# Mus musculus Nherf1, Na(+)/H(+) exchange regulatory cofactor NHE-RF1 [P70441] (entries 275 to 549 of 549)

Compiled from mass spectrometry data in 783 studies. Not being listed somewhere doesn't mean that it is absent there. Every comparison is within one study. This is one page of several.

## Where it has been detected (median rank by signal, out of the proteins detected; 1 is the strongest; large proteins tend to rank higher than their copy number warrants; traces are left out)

morula | no. 1900 of 4300 (2 studies, 1600 to 2300)
muscle stem cells | no. 2300 of 5900 (2 studies, 1200 to 3300)
ovary | no. 2500 of 6900 (2 studies, 2400 to 2600)
subcutaneous white adipose tissue | no. 2300 of 6100 (3 studies, 1600 to 3200)
neuroblastoma tumor | no. 2700 of 8200 (2 studies, 2000 to 3500)
brown adipose tissue | no. 2500 of 7000 (2 studies, 2000 to 3000)
Neuro-2a cells | no. 2300 of 5500 (2 studies, 2200 to 2400)
cultured hippocampal neurons | no. 2000 of 4400 (1 study)
primary myoblasts | no. 2300 of 5000 (2 studies, 2300 to 2400)
fibroblasts | no. 2600 of 6400 (2 studies, 970 to 4300)
back skin | no. 2000 of 3600 (1 study)
immortalized macrophages | no. 2500 of 4900 (1 study)
RAW264.7 cells (Mus musculus with Streptococcus suis) | no. 1900 of 2800 (1 study)
heart | no. 2500 of 4700 (9 studies, middle half 2400 to 3400)
embryonic cerebral cortex | no. 2800 of 6200 (2 studies, 2700 to 3000)
E0771 cells | no. 2900 of 6000 (1 study)
neocortex | no. 2700 of 5100 (1 study)
osteoclasts | no. 2200 of 3400 (1 study)
forebrain excitatory neurons | no. 2600 of 4700 (1 study)
subcutaneous adipose tissue | no. 3000 of 6200 (2 studies, 1200 to 4800)
round spermatids | no. 3000 of 6100 (2 studies, 2400 to 3700)
thoracic aorta | no. 3500 of 7900 (1 study)
tenocytes | no. 3200 of 6200 (1 study)
muscle | no. 2400 of 3500 (1 study)
right ventricle | no. 2900 of 4900 (3 studies, 2000 to 3200)
adipose tissue | no. 3300 of 6500 (1 study)
bEnd.3 cells | no. 3000 of 5300 (2 studies, 2800 to 3300)
cardiac outflow tract | no. 3400 of 6200 (1 study)
left ventricle | no. 3300 of 5200 (2 studies, 2700 to 3900)
primary neurons | no. 4500 of 9200 (1 study)
mammary xenograft tumor (Homo sapiens with Mus musculus) | no. 5000 of 8100 (1 study)

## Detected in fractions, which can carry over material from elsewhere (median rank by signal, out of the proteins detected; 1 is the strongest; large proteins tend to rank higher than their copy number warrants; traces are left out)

T-cell blasts, T-cell immunological synaptosomes | no. 29 of 3300 (1 study)
brain endothelial cells, extracellular vesicles | no. 44 of 4900 (1 study)
T-cell blasts, exosomes | no. 55 of 3100 (1 study)
cytotoxic T cells, extracellular vesicles | no. 59 of 1100 (2 studies, 52 to 66)
kidney, integral membranes | no. 76 of 1700 (1 study)
kidney, nuclear extract | no. 230 of 7200 (1 study)
primary hepatocytes, culture medium | no. 200 of 2900 (1 study)
iKras PDAC cells, OOPS organic phase | no. 200 of 2600 (1 study)
liver, post-nuclear supernatant | no. 250 of 3800 (1 study)
bone marrow neutrophils, neutrophil extracellular traps | no. 300 of 4600 (1 study)
cytotoxic T cells, culture medium | no. 150 of 1000 (1 study)
bone marrow, cytoplasm | no. 420 of 7300 (1 study)
striatum, synaptosomes | no. 440 of 7800 (1 study)
bone marrow neutrophils, neutrophil extracellular traps (Mus musculus with SFTS virus) | no. 340 of 4200 (1 study)
kidney tubular epithelial cells, mitochondria | no. 210 of 1400 (1 study)
E0771 LM2 cells, plasma membrane | no. 330 of 3300 (1 study)
retina photoreceptor segments, photoreceptor segments | no. 320 of 3000 (1 study)
kidney, extracted fraction | no. 290 of 2300 (1 study)
brain, extracellular vesicles | no. 280 of 2100 (3 studies, 260 to 340)
4T1 cells, extracellular vesicles | no. 200 of 1100 (1 study)
induced regulatory T cells, cell surface | no. 300 of 2400 (1 study)
astrocytes, culture medium | no. 360 of 3400 (1 study)
hepatic stellate cells, cytosol | no. 350 of 3100 (1 study)
iKras PDAC cells, RNA-bound proteins (OOPS interface) | no. 300 of 2200 (1 study)
retina outer nuclear layer, outer nuclear layer | no. 380 of 3200 (1 study)
brain, synaptoneurosomes | no. 440 of 4300 (1 study)
hippocampus, P2 membrane fraction | no. 360 of 2900 (1 study)
liver, nuclear extract | no. 570 of 6500 (1 study)
intestinal organoids, mitochondria | no. 370 of 2700 (1 study)
MH-S cells, extracellular vesicles | no. 470 of 4300 (1 study)
cerebral cortex, synaptoneurosomes | no. 540 of 5500 (2 studies, 500 to 570)
liver, membranes | no. 430 of 3500 (1 study)
liver, cytoplasm | no. 610 of 6600 (1 study)
brain microvessels, microvascular fragments | no. 730 of 9100 (1 study)
retina, membranes | no. 510 of 4200 (1 study)
brain, synaptic vesicles | no. 480 of 3100 (1 study)
hippocampus, synaptosomes | no. 540 of 3900 (6 studies, 280 to 1200)
mesothelial cells, cytosol | no. 620 of 4200 (1 study)
striatum synaptosomes, synaptosomes | no. 490 of 2500 (1 study)
brain, membranes | no. 590 of 3700 (4 studies, 200 to 790)
liver, mitochondria | no. 510 of 2400 (3 studies, 280 to 720)
stem cells, chromatin | no. 720 of 4300 (1 study)
synaptosomes | no. 600 of 3000 (1 study)
cerebellum, synaptic membranes | no. 620 of 3000 (1 study)
liver, extracellular matrix | no. 610 of 2800 (1 study)
hippocampus, FACS-sorted mossy fiber synaptosomes | no. 600 of 2400 (1 study)
embryonic stem cells, cytosol | no. 700 of 3300 (1 study)
brain, mitochondria | no. 640 of 2700 (2 studies, 610 to 670)
bone marrow, membranes | no. 1200 of 8500 (1 study)
cerebral cortex, synaptosomes | no. 1000 of 6400 (2 studies, 730 to 1300)
embryonic stem cells, nucleus | no. 1000 of 6700 (1 study)
hippocampus, cytosol | no. 1200 of 7800 (1 study)
cortical cultures, culture medium | no. 660 of 2500 (1 study)
pancreatic cancer cells, culture medium | no. 740 of 2800 (1 study)
mesothelial cells, membranes | no. 1100 of 6000 (1 study)
small intestinal epithelial cells, cytosol | no. 1000 of 4900 (1 study)
lung, nuclear extract | no. 1300 of 7400 (1 study)
cortical cultures, culture medium (Mus musculus with Human alphaherpesvirus 1) | no. 750 of 2600 (1 study)
hippocampus, synaptic membranes | no. 850 of 2900 (1 study)
cancer-associated fibroblasts, culture medium | no. 930 of 3400 (1 study)
cerebral cortex, cytosol | no. 1500 of 8200 (1 study)
frontal cortex, synaptosomes | no. 910 of 3100 (1 study)
inferior colliculus, synaptosome-enriched P2 fraction | no. 1200 of 4700 (1 study)
pancreas, soluble fraction | no. 1100 of 4000 (1 study)
lung, extracellular vesicles | no. 1000 of 3600 (1 study)
small intestinal epithelial cells, membranes | no. 1700 of 6400 (1 study)
embryonic stem cells, chromatin | no. 2100 of 7900 (1 study)

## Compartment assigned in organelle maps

plasma membrane | liver, E14TG2a cells
cytosol | RAW264.7 cells

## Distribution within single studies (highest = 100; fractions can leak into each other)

left atrium 100, right atrium 98, right ventricle 27, left ventricle 16
podocytes 100, mesangial cells 28, glomerular endothelial cells 7
kidney 100, cerebellum 81, spleen 54, liver 53, down to heart 33
kidney 100, brain 33, liver 29
thymus 100, kidney 76, spleen 57, lung 39
blastocyst 100, late 2-cell embryo 64, MII oocytes 60, 4-cell embryo 58, down to 8-cell embryo 44
cultured microglia 100, BV-2 cells 97, microglia 37
kidney 100, liver 38, brain 22
kidney 100, liver 22, small intestine 10, brain 9, down to skeletal muscle 1
fractions of neural stem cells: cytosol 100, whole 63, nucleus 14
fractions of 4T1 cells: large extracellular vesicles 100, 2800 g pellet 58, small extracellular vesicles 47, motile vesicles 41, down to blebbisomes 31

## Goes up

TLR9 ligand added vs none, in wild-type B cells stimulated with anti-IgM and anti-CD40, in splenic CD23+ B cells from mice, purified and stimulated in vitro: 1.3× (n=4)
TLR9 ligand added vs none, in Rock1 knockout B cells stimulated with anti-IgM and anti-CD40, in splenic CD23+ B cells from mice, purified and stimulated in vitro: 1.4× (n=4)
blastocyst vs full-grown oocyte, in blastocysts from C57BL/6J female x PWK/PhJ male mice, cultured in vitro from 8-cell embryos vs full-grown oocytes of C57BL/6J female mice: 3.9× (n=2)
4 weeks vs 1 week of age, in brain of C57BL/6J mice: 2.3× (n=9)
day 3 vs day 0 of reprogramming, CYLD-deficient, in mouse embryonic fibroblasts and early iPSC colonies during reprogramming with Yamanaka factors: 1.6× (n=3)
24 h of epiblast-like cell induction vs untreated, in mouse embryonic stem cells (E14TG2a) differentiated towards epiblast-like cells: 1.9× (n=4)
48 h of epiblast-like cell induction vs untreated, in mouse embryonic stem cells (E14TG2a) differentiated towards epiblast-like cells: 1.8× (n=4)
72 h of epiblast-like cell induction vs untreated, in mouse embryonic stem cells (E14TG2a) differentiated towards epiblast-like cells: 2× (n=4)
epiblast-like cells (48 h differentiation) vs naive embryonic stem cells, both wild type, in epiblast-like cells differentiated for 48 h from mouse J1 embryonic stem cells vs naive mouse J1 embryonic stem cells cultured in 2i/LIF: 2.5× (n=3)
4 weeks high-fat diet then 4 weeks chow vs 8 weeks regular chow, in epididymal visceral white adipose tissue of mice: 1.5× (n=5)
48 h vs 0 h, in mouse embryonic stem cell-derived gastruloids: 1.5× (n=3)
72 h vs 0 h, in mouse embryonic stem cell-derived gastruloids: 1.5× (n=3)
medium from Atg7 knockout adipocytes vs medium from wild type adipocytes, both on high-fat diet, in medium conditioned for 24 h by gonadal white adipose tissue adipocytes from high-fat-diet-fed mice: 1.8× (n=4)
day 4 neutrophils vs day 0 progenitors, control cells, in neutrophils differentiated from mouse Hoxb8 cells for 4 days vs mouse Hoxb8 cell-derived progenitors, before differentiation: 2× (n=3)
LPS (24 h) vs untreated, in wild type cells, in immortalized adult-derived mouse microglial (IMG) cells: 1.5× (n=3)
differentiated enterocyte-like state (Wnt inhibition with IWP-2) vs crypt-like state (Wnt stimulation with CHIR99021), in mini-gut organoids grown from mouse Lgr5+ intestinal stem cells in Matrigel: 3.1× (n=3)
differentiated (Wnt inhibition, IWP-2) vs crypt-like (Wnt stimulation, CHIR99021), in mini-gut organoids grown in Matrigel from mouse Lgr5+ intestinal stem cells: 3.2× (n=3)
4-OHT-induced Cdk8 deletion (Cdk8/19 knockout) vs ethanol vehicle, in small intestinal organoids from VillinCreER T2 Cdk8 flox/flox Cdk19 knockout mice: 1.6× (n=3)
4 weeks vs 1 week of age, in kidney of C57BL/6J mice: 2.5× (n=10)
p62 S351A knock-in vs p62 wild type, both with hepatocyte Atg7 knockout, in cytoplasmic fraction of livers from 3-month-old C57BL/6 mice: 2.3×
p62 T352A knock-in vs p62 wild type, both with hepatocyte Atg7 knockout, in cytoplasmic fraction of livers from 3-month-old C57BL/6 mice: 1.6×
IL-4 vs untreated, in cultured primary mouse mast cells: 2.2× (n=4)
IgE and IL-4 vs untreated, in cultured primary mouse mast cells: 1.8× (n=4)
IL-4 and IL-33 vs untreated, in cultured primary mouse mast cells: 2× (n=4)
IgE, IL-4 and IL-33 vs untreated, in cultured primary mouse mast cells: 1.8× (n=4)
monocytic MDSC vs TAM, in purified monocytic myeloid-derived suppressor cells differentiated ex vivo from bone marrow of C57BL/6 mice vs ex vivo differentiated bone marrow-derived myeloid cells of C57BL/6 mice cultured in B16F0-MCSF conditioned medium: 2.4× (n=3)
postnatal day 5 vs day 2, in oocytes isolated from mouse ovaries: 2.3× (n=6)
Ube2h conditional knockout (Vav1-Cre) vs wild type, in sorted blood reticulocytes of mice: 1.7× (n=3)
AdipoR1 knockout vs wild type, in neural retina of mice: 1.8× (n=6)
rd10 retinal degeneration vs wild type, in retinas of young adult C57BL/6J mice raised in the dark until P28 then in cyclic light: 1.6× (n=6)
round spermatids vs late diplotene spermatocytes, in sorted male germ cells from mouse testis: 62× (n=3)
dietary restriction vs ad libitum feeding, in small intestinal crypts of young mice: 2× (n=4)
early pachytene vs zygotene spermatocytes, in sorted male germ cells from mouse testis: 3.1× (n=3)
4 weeks vs 1 week of age, in spleen of C57BL/6J mice: 2.1× (n=10)
human aromatase overexpression (AROM+) vs wild type, in testis of 11-month-old male mice: 2.7× (n=3)

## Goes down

trametinib plus nintedanib (7 days) vs untreated, in secreted proteins in concentrated culture supernatant of mouse 9091 pancreatic cancer cells: 1.5× (n=3)
obese vs lean mice, ultracentrifugation-isolated AdEVs, in adipocyte-derived extracellular vesicles from epididymal white adipose tissue of male C57BL/6J mice, isolated by ultracentrifugation: 2.5× (n=4)
LPS + IL-4 stimulation vs naive, in primary B cells from mouse lymph nodes, activated in culture: 1.8× (n=3)
activated vs naive, in primary B cells from mouse lymph nodes: 1.6× (n=3)
LPS and IL-4 (24 h) vs naive, in CD19+ B cells sorted from lymph nodes of adult C57BL/6 mice: 1.7× (n=3)
anti-CD40 + IL-4 (40 h) vs naive, in B cells purified from lymph nodes of adult C57BL/6 mice: 2× (n=3)
anti-IgM (40 h) vs naive, in B cells purified from lymph nodes of adult C57BL/6 mice: 1.6× (n=3)
anti-IgM + anti-CD40 (40 h) vs naive, in B cells purified from lymph nodes of adult C57BL/6 mice: 1.9× (n=3)
anti-IgM + anti-CD40 + IL-4 (40 h) vs naive, in B cells purified from lymph nodes of adult C57BL/6 mice: 2.3× (n=3)
anti-IgM + IL-4 (40 h) vs naive, in B cells purified from lymph nodes of adult C57BL/6 mice: 2× (n=3)
diet-induced obesity (high-fat diet) vs normal chow control, in brown adipose tissue of adult male C57BL/6J mice: 1.5× (n=6)
CD3/CD28 activation for 24 h vs non-stimulated, empty vector, in primary CD4+ T cells from mice transduced with an empty vector: 2.4× (n=4)
CD3/CD28 activation for 48 h vs non-stimulated, empty vector, in primary CD4+ T cells from mice transduced with an empty vector: 3.4× (n=4)
CD3/CD28 stimulation for 48 h vs not stimulated, Foxk1 knockout, in CD8+ T cells from wild-type mice: 2.8× (n=4)
wild-type C. rodentium-attached cells (6 dpi) vs uninfected, in EpCAM+ colonic epithelial cells sorted from distal colon of C57BL/6 mice: 4.4× (n=3)
CRM12 C. rodentium-attached cells (6 dpi) vs uninfected, in EpCAM+ colonic epithelial cells sorted from distal colon of C57BL/6 mice: 4.1× (n=3)
CYLD-deficient vs wild-type, day 4 of reprogramming, in mouse embryonic fibroblasts and early iPSC colonies during reprogramming with Yamanaka factors: 2.3× (n=3)
NOD vs B6 strain background, in mouse embryonic stem cell lines cultured in 2i medium without feeders: 1.3× (n=9)
Elp3 knockout vs control, both DMSO, in mouse EPP2 pancreatic cancer cells with doxycycline-induced Cas9: 1.7× (n=5)
TGFB1 vs untreated, in wild-type hepatocytes, in conditioned medium (secretome) of cultured wild-type mouse hepatocytes: 2.1× (n=4)
hypoxia (10% O2) 24 h vs normoxia, in mouse HL-1 cardiomyocyte cells: 2.5× (n=3)
Kdm5b knockout pool vs wild type, both with LPS for 24 h, in immortalized adult-derived mouse microglial (IMG) cells: 1.5× (n=3)
LPS (6 h) vs untreated, in MARCKS knockout cells, in immortalized mouse macrophages with CRISPR MARCKS knockout: 2.2× (n=3)
LPS (24 h) vs untreated, in MARCKS knockout cells, in immortalized mouse macrophages with CRISPR MARCKS knockout: 1.6× (n=3)
AEP knockout vs wild type, in kidney lysosomal fractions of mice: 1.8× (n=3)
unilateral ureteral obstruction vs sham operation, in kidney of adult mice: 6.7× (n=5)
hepatocyte-specific HyD-LIR-Venus expression (Alb-Cre) vs HyD-LIR flox/flox control without Cre, in livers of 5-week-old HyD-LIR flox/flox mice: 2×
CCl4 vs olive oil control, in liver of male C57BL/6 mice: 1.4× (n=3)
liver-specific Lonp1 knockout vs wild type, in liver of mice: 1.6× (n=3)
hepatocyte-specific Atg7 knockout vs control, in cytoplasmic fraction of livers from 3-month-old C57BL/6 mice: 2.3×
lorlatinib vs DMSO, in mouse lung tumor-derived cells expressing Eml4-Alk variant 1: 2× (n=4)
osmotic stress (sucrose 450 mosm/L, 24 h) vs control medium, both Bpgm knockdown, in mouse embryonic fibroblast (MEF) cells: 1.5× (n=5)
24 h activation with anti-CD3/CD28 vs resting, young mice, in naive CD4+ T cells purified from spleens of mice: 1.9× (n=3)
postnatal day 15 vs day 10, in oocytes isolated from mouse ovaries: 2.3× (n=6)
24 h 2D culture of primary hepatocytes vs whole liver, in primary hepatocytes isolated from liver of adult male C57BL/6NTac mice and 2D-cultured vs liver of adult male C57BL/6NTac mice: 2.5× (n=8)
retinoic acid (36 h) vs untreated, in in vitro cultured undifferentiated spermatogonia from mouse testis: 1.7× (n=3)
R6/2 vs non-carrier, both with astrocyte-targeted ZFP, in striatum of mice: 1.5× (n=3)
Mov10l1 conditional knockout vs littermate control, in testes of adult mice: 1.6× (n=5)
high-fat diet in low responders vs control diet, in visceral white adipose tissue of adult male C57BL/6 mice: 1.9× (n=6)

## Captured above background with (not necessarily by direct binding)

astrocyte TurboID pull-down vs tdTomato control pull-down, both PBS-injected, in streptavidin pull-downs of biotinylated proteins from cortex of adult mice with astrocyte-specific AAV expression: 5.2× (n=3)
astrocyte TurboID pull-down vs tdTomato control pull-down, both LPS-injected, in streptavidin pull-downs of biotinylated proteins from cortex of adult mice with astrocyte-specific AAV expression: 7.8× (n=3)
astrocyte TurboID endfoot pull-down vs tdTomato control pull-down, both LPS-injected, in streptavidin pull-downs of biotinylated proteins from isolated cortical blood vessels of adult mice with astrocyte-specific AAV expression: 2.7× (n=3)

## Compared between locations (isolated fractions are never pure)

MoVes vs large EVs, in extracellular vesicles from mouse 4T1 breast cancer cells: 2.8× lower (n=3)
MDVs vs parental mitochondria, PINK1 wild-type, in Mus musculus brain: 4.2× higher (n=3)
brain capillary fraction vs whole brain lysate, in Mus musculus: 2.4× lower (n=4)
GFP-positive interneurons vs GFP-negative cells, both from sham mice, in Mus musculus: quantified only in Sham GFP- (n=6)
GFP-positive interneurons vs GFP-negative cells, both sham, in Mus musculus: 6.9× lower (n=6)
kidney vs brain, in Mus musculus: 3× higher (n=2)
kidney vs brain, in Mus musculus: 4.5× higher (n=2)
kidney vs liver, ZT4, in Mus musculus nuclear extract: 2.3× higher (n=3)
kidney vs liver, ZT7, in Mus musculus nuclear extract: 2.5× higher (n=3)
abscess vs cortex, 4 days post infection, in Mus musculus: 2.5× lower (n=3)
abscess vs cortex, 10 days post infection, in Mus musculus: 5× lower (n=2)
left atrium vs left ventricle, in heart tissue of mice: 6.2× higher (n=3)
Lgr5-high cells vs Lgr5-low cells, in Mus musculus: 2.7× lower (n=12)
liver vs kidney, in Mus musculus: 1.9× lower (n=4)
liver vs brain, in Mus musculus: 1.7× higher (n=2)
lung vs kidney, in Mus musculus: 2.3× lower (n=3)
lung vs liver, in Mus musculus membranes: 3.5× lower (n=3)
lung vs liver, ZT7, in Mus musculus nuclear extract: 1.9× lower (n=3)
lung vs liver, ZT10, in Mus musculus nuclear extract: 2.6× lower (n=3)
mesangial cells vs endothelial cells, in Mus musculus: 4.2× higher (n=5)
nucleus vs whole cell input, in mouse neural stem cells: 3.8× lower (n=4)
nucleus vs cytosol, in mouse neural stem cells: 6.1× lower (n=4)
sorted mast cells vs total peritoneal exudate cells, in Mus musculus: 1.7× higher (n=6)
podocytes vs endothelial cells, in Mus musculus: 15× higher (n=5)
preCFU-E vs preMegE, both wild type, in Mus musculus: 1.9× lower (n=3)
right atrium vs right ventricle, in heart tissue of mice: 3.4× higher (n=3)
epithelial cell-enriched fraction vs whole jejunum tissue, in Mus musculus: 2.3× higher (n=9)
TIS vs parental cell lysate, in Mus musculus T-cell blasts: 92× higher (n=3)
exosomes vs parental cell lysate, in Mus musculus T-cell blasts: 79× higher (n=3)
TIS vs parental cell lysate, in Mus musculus T-cell blasts: 110× higher (n=3)
exosomes vs parental cell lysate, in Mus musculus T-cell blasts: 15× higher (n=3)
thymus vs spleen, in Mus musculus: 1.5× higher (n=3)

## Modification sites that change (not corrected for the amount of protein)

S2 phosphorylation (P70441): dexamethasone vs untreated, both insulin-stimulated, in mouse 3T3-L1 adipocytes differentiated in culture: 3× higher (n=4)
S2 phosphorylation (P70441): TNF vs untreated, both insulin-stimulated, in mouse 3T3-L1 adipocytes differentiated in culture: 4.3× higher (n=4)
S2 phosphorylation (P70441): JAK2 V617F vs wild-type JAK2, both untreated, in mouse Ba/F3 pro-B cells expressing JAK2: 2.3× lower (n=4)
S2 phosphorylation (P70441): full-length Fgfr2 overexpression vs GFP, in mouse NMuMG mammary epithelial cells stably expressing the indicated construct: 2.1× higher (n=4)
S2 phosphorylation (P70441): Fgfr2 lacking exon 18 overexpression vs GFP, in mouse NMuMG mammary epithelial cells stably expressing the indicated construct: 4.9× higher (n=4)
S2 phosphorylation (P70441): Fgfr2 lacking exon 18 vs full-length Fgfr2, in mouse NMuMG mammary epithelial cells stably expressing the indicated construct: 2.2× higher (n=4)
S264 phosphorylation (P70441): dexamethasone vs untreated, both insulin-stimulated, in mouse 3T3-L1 adipocytes differentiated in culture: 3× higher (n=4)
S264 phosphorylation (P70441): TNF vs untreated, both insulin-stimulated, in mouse 3T3-L1 adipocytes differentiated in culture: 3.8× higher (n=4)
S264 phosphorylation (P70441): dexamethasone vs untreated, both unstimulated, in mouse 3T3-L1 adipocytes differentiated in culture: 2.4× higher (n=4)
S264 phosphorylation (P70441): TNF vs untreated, both unstimulated, in mouse 3T3-L1 adipocytes differentiated in culture: 2.7× higher (n=4)
S264 phosphorylation (P70441): long-acting glucagon analogue vs vehicle, chow diet, in liver of mice: 1.6× lower (n=4)
S273 phosphorylation (P70441): TNF vs untreated, both insulin-stimulated, in mouse 3T3-L1 adipocytes differentiated in culture: 3× higher (n=4)
S273 phosphorylation (P70441): dexamethasone vs untreated, both unstimulated, in mouse 3T3-L1 adipocytes differentiated in culture: 2.2× higher (n=4)
S273 phosphorylation (P70441): TNF vs untreated, both unstimulated, in mouse 3T3-L1 adipocytes differentiated in culture: 3.2× higher (n=4)
S273 phosphorylation (P70441): K3 tauopathy transgenic vs wild type, both vehicle-treated, in brain hemispheres of mice: 1.3× higher (n=4)
S273 phosphorylation (P70441): etoposide (0.5 µM, 4 h) vs untreated, in mouse embryonic stem cells grown in SILAC medium: 1.6× higher (n=2)
S275 phosphorylation (P70441): dexamethasone vs untreated, both insulin-stimulated, in mouse 3T3-L1 adipocytes differentiated in culture: 1.9× higher (n=4)
S275 phosphorylation (P70441): TNF vs untreated, both insulin-stimulated, in mouse 3T3-L1 adipocytes differentiated in culture: 2.8× higher (n=4)
S275 phosphorylation (P70441): dexamethasone vs untreated, both unstimulated, in mouse 3T3-L1 adipocytes differentiated in culture: 2.1× higher (n=4)
S275 phosphorylation (P70441): TNF vs untreated, both unstimulated, in mouse 3T3-L1 adipocytes differentiated in culture: 3× higher (n=4)
S275 phosphorylation (P70441): JAK2 V617F vs wild-type JAK2, both untreated, in mouse Ba/F3 pro-B cells expressing JAK2: 3× lower (n=4)
S275 phosphorylation (P70441): EPO vs untreated, wild-type JAK2, in mouse Ba/F3 pro-B cells expressing JAK2: 1.7× lower (n=4)
S275 phosphorylation (P70441): ruxolitinib and EPO vs EPO alone, wild-type JAK2, in mouse Ba/F3 pro-B cells expressing JAK2: 1.9× higher (n=4)
S275 phosphorylation (P70441): long-acting glucagon analogue vs vehicle, chow diet, in liver of mice: 4.2× lower (n=4)
S275 phosphorylation (P70441): long-acting glucagon analogue vs vehicle, wild type on high-fat diet, in liver of mice: 3.5× lower (n=4)
S283 phosphorylation (P70441): 32 °C vs 37 °C, both in 350 mOsm/l medium, in quiescent primary lung fibroblasts from mice, grown to confluence in culture: 3.8× higher (n=2)
S285 phosphorylation (P70441): chronic insulin vs untreated, both insulin-stimulated, in mouse 3T3-L1 adipocytes differentiated in culture: 1.6× higher (n=4)
S285 phosphorylation (P70441): dexamethasone vs untreated, both insulin-stimulated, in mouse 3T3-L1 adipocytes differentiated in culture: 2.4× higher (n=4)
S285 phosphorylation (P70441): TNF vs untreated, both insulin-stimulated, in mouse 3T3-L1 adipocytes differentiated in culture: 1.5× higher (n=4)
S285 phosphorylation (P70441): dexamethasone vs untreated, both unstimulated, in mouse 3T3-L1 adipocytes differentiated in culture: 2.4× higher (n=4)
S285 phosphorylation (P70441): ruxolitinib and EPO vs EPO alone, wild-type JAK2, in mouse Ba/F3 pro-B cells expressing JAK2: 1.6× lower (n=4)
S285 phosphorylation (P70441): P301S (PS19) tauopathy model vs wild type, in brain (anterior left hemisphere) of mice: 1.6× lower (n=4)
S285 phosphorylation (P70441): day 3 vs day 1 after plating, wild-type Erk1, in mouse NIH3T3 cell clones stably expressing human Erk1: 2.3× higher (n=3)
S285 phosphorylation (P70441): day 3 vs day 1 after plating, Erk1 R84H, in mouse NIH3T3 cell clones stably expressing human Erk1: 2.4× higher (n=3)
S285 phosphorylation (P70441): day 3 vs day 1 after plating, Erk1 R84S, in mouse NIH3T3 cell clones stably expressing human Erk1: 2.1× higher (n=3)
S285 phosphorylation (P70441): Fgfr2 lacking exon 18 overexpression vs GFP, in mouse NMuMG mammary epithelial cells stably expressing the indicated construct: 1.6× lower (n=4)
S286 phosphorylation (P70441): dexamethasone vs untreated, both insulin-stimulated, in mouse 3T3-L1 adipocytes differentiated in culture: 2.8× higher (n=4)
S286 phosphorylation (P70441): JAK2 V617F vs wild-type JAK2, both untreated, in mouse Ba/F3 pro-B cells expressing JAK2: 1.9× lower (n=4)
S286 phosphorylation (P70441): 450 mOsm/l medium vs 350 mOsm/l control, both at 37 °C, in quiescent primary lung fibroblasts from mice, grown to confluence in culture: 1.5× higher (n=2)
S286 phosphorylation (P70441): 32 °C vs 37 °C, both in 350 mOsm/l medium, in quiescent primary lung fibroblasts from mice, grown to confluence in culture: 1.8× higher (n=2)
S286 phosphorylation (P70441): Fgfr2 lacking exon 18 overexpression vs GFP, in mouse NMuMG mammary epithelial cells stably expressing the indicated construct: 1.9× lower (n=4)
S289 phosphorylation (P70441): JAK2 V617F vs wild-type JAK2, both untreated, in mouse Ba/F3 pro-B cells expressing JAK2: 1.8× lower (n=4)
S289 phosphorylation (P70441): HBSS starvation (1 h) vs fed DMEM, in ULK1-re-expressing cells, in ULK1/ULK2 double knockout mouse embryonic fibroblasts: 1.5× lower (n=5)
S289 phosphorylation (P70441): 72 h of epiblast-like cell induction vs untreated, in mouse embryonic stem cells (E14TG2a) differentiated towards epiblast-like cells: 5× higher (n=4)
S289 phosphorylation (P70441): 32 °C vs 37 °C, both in 350 mOsm/l medium, in quiescent primary lung fibroblasts from mice, grown to confluence in culture: 1.4× higher (n=2)
S294 phosphorylation (P70441): JAK2 V617F vs wild-type JAK2, both untreated, in mouse Ba/F3 pro-B cells expressing JAK2: 2.6× lower (n=4)
S294 phosphorylation (P70441): 32 °C vs 37 °C, both in 350 mOsm/l medium, in quiescent primary lung fibroblasts from mice, grown to confluence in culture: 1.8× higher (n=2)
S297 phosphorylation (P70441): dexamethasone vs untreated, both insulin-stimulated, in mouse 3T3-L1 adipocytes differentiated in culture: 1.8× higher (n=4)
S297 phosphorylation (P70441): dexamethasone vs untreated, both unstimulated, in mouse 3T3-L1 adipocytes differentiated in culture: 1.7× higher (n=4)
S297 phosphorylation (P70441): pilocarpine-induced status epilepticus vs mock treatment, both 4 h after, diazepam given to both, in hippocampus of adult male C57BL/6N mice: 1.3× lower (n=4)
S297 phosphorylation (P70441): pilocarpine-induced status epilepticus vs mock treatment, both 24 h after, diazepam given to both, in hippocampus of adult male C57BL/6N mice: 1.9× lower (n=4)
S297 phosphorylation (P70441): long-acting glucagon analogue vs vehicle, chow diet, in liver of mice: 2× lower (n=4)
S297 phosphorylation (P70441): 32 °C vs 37 °C, both in 350 mOsm/l medium, in quiescent primary lung fibroblasts from mice, grown to confluence in culture: 2.2× higher (n=2)
T288 phosphorylation (P70441): TNF vs untreated, both unstimulated, in mouse 3T3-L1 adipocytes differentiated in culture: 9.7× higher (n=4)
T288 phosphorylation (P70441): 32 °C vs 37 °C, both in 350 mOsm/l medium, in quiescent primary lung fibroblasts from mice, grown to confluence in culture: 1.4× higher (n=2)